## LOC100790414, Uncharacterized protein, Glycine max

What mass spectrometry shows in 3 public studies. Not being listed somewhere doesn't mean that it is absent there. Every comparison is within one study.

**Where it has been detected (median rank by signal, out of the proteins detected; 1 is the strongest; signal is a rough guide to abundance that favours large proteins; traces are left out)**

seed; no. 2000 of 3500 (1 study)
root; no. 3500 of 5500 (1 study)
leaf; no. 4600 of 7200 (1 study)